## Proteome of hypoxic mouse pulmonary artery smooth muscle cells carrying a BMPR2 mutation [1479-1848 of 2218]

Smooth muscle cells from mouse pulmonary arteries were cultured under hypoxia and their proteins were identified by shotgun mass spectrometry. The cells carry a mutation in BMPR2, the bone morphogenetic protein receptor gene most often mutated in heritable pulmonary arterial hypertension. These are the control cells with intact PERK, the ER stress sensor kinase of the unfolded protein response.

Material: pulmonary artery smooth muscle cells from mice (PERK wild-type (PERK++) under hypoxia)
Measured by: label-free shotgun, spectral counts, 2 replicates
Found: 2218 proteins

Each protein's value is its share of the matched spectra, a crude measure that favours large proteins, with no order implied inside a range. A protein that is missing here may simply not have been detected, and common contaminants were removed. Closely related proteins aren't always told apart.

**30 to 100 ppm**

Abca1
Abcf1
Acin1
Actl6a
Adam10
Adrm1
Aldh1b1
Aldh7a1
Aldoc
Ano10
Ap1g1
Ap3b1
Ap3m1
Ap3s1
Apbb1ip
Api5
Arfgap3
Arhgdib
Arl6ip1
Armc10
Arrdc3
Asns
Atp2c1
Atp5mk
Atp6v1f
Auh
Bag6
Bcas2
Bdh1
Bmpr2
Bpnt1
Brox
Bst2
Btf3
Btf3l4
Bzw1
C1galt1
C1qtnf3
Capn1
Ccar2
Cd68
Cd82
Cdipt
Cdv3
Cenpv
Chmp2a
Chmp2b
Ckmt1
Clcn7
Clint1
Clpx
Cmas
Col3a1
Cops7a
Coq9
Cpd
Cpt1a
Creg1
Crlf1
Csde1
Cstf2
Ctnnbl1
Ctps2
Ctsk
Cul3
Cxadr
Cybb
Cyp1b1
Cyp20a1
Cyp2f2
Cyrib
Daam1
Dcakd
Dclk1
Ddb1
Ddr1
Ddrgk1
Ddt
Decr2
Derl1
Dgat1
Dhrs4
Dhrs7
Dkc1
Dlg1
Dnaja3
Dnajb1
Dnm1l
Dpm1
Dpp7
Drg1
Dynll1
Dynlrb1
Dynlt1
Echdc2
Edc4
Edf1
Efemp2
Efnb2
Ehd4
Eif1
Eif3f
Eif6
Emc10
Emc3
Emc7
Epha2
Ereg
Ethe1
F10
F2r
Fabp4
Fads2
Fam114a1
Fam3c
Fam53b
Fcgr3
Fdx1
Fhl2
Fkbp9
Fndc3b
Fscn1
Fubp1
Fundc2
Furin
Fxr1
Gabarapl2
Galk1
Gar1
Gbe1
Gclm
Gde1
Gdi1
Gfpt1
Gja1
Glod4
Golga4
Golga7
Gprc5a
Gpx1
Gpx7
Gpx8
Grb10
Grina
Gspt2
Gsta4
Hbb-b2
Hectd4
Heph
Hexa
Hibch
Higd1a
Hmgcs1
Hmgn2
Hspa2
Igf1r
Impa1
Iscu
Ist1
Itpr3
Jam2
Kif2a
Kirrel1
Kpna3
Kpna6
Lamb2
Lamtor2
Lbr
Lims1
Lin7c
Lnpk
Lrp10
Lrrc47
Lrrc8a
Lyn
Maff
Magoh
Magt1
Mbnl2
Mcam
Mcts1
Mecp2
Metap1
Micos13
Micu2
Mmp8
Mmut
Mpv17
Mrpl14
Mrpl4
Mrpl41
Mrpl45
Mrpl46
Mrps2
Mrps22
Mrps5
Mta2
Mtatp8
Myl9
Myo1d
Myo5a
Naga
Ndufa11
Ndufs7
Ndufs8
Neo1
Niban1
Nid1
Nipsnap3b
Nmt1
Npr3
Nup107
Nup133
Nup93
Ogt
Ola1
Otub1
Palm
Parp3
Parva
Pcca
Pdap1
Pdhx
Pdia5
Pdlim2
Pef1
Pelp1
Pfn2
Pgam5
Pgp
Pi4k2b
Picalm
Pla2g7
Plac8
Plat
Plxdc2
Pmpcb
Pofut1
Poldip2
Ppfibp1
Ppid
Ppil1
Ppme1
Ppp1r12a
Prkar2b
Procr
Prpf40a
Psip1
Psmb2
Psmb3
Psme2
Ptges2
Ptgfrn
Ptpn1
Ptpn23
Ptprk
Ptprs
Ptrh1
Pycr3
Q8BZ07, Signal recognition particle 19 kDa protein
Rab21
Rab32
Rab34
Rab35
Rab9a
Rac2
Ranbp1
Rangap1
Rbbp7
Rbx1
Rcc2
Rhot1
Rnf130
Rnpep
Rnps1
Rock2
Rraga
Rragc
RTRAF
S100a4
S100a6
Sccpdh
Scyl1
Sec14l3
Sec24b
Septin10
Sh3bgrl
Sh3glb1
Sirpa
Slc20a2
Slc44a1
Slc4a2
Slco4a1
Smarca4
Smarca5
Snap47
Snrnp70
Snrpg
Sntb2
Snw1
Snx17
Snx2
Spint2
Spns1
Srp14
Srp72
Srsf10
Srsf5
Stat3
Steap2
Stim1
Strn
Stxbp2
Stxbp3
Sulf1
Sumf1
Sumo1
Sumo2
Synj2bp
Sypl1
Tbc1d17
Tbl2
Tcerg1
Tes
Tgfb1
Tgfbr1
Thbd
Tmco1
Tmed2
Tmed3
Tmem14c
Tmem165
Tmem205
Tmem214
Tmem33
Tmem45a
Tmlhe
Tmt1a
Tmx2
Tnfrsf23
Tnfrsf26
Tomm34
Tpd52l2
Tpm3
Trabd
Triobp
Tsfm
Tspan6
Ttll12
Tuba4a
U2af1
Uba5
Ube2l3
Ufd1
Ufl1
Uqcr10
Uqcrq
Usp14
Usp9x
Uxs1
Vldlr
Vmp1
Vnn1
Vps18
Wasf2
Wdr77
Wipi2
Xrn2
Yipf3
Zdhhc20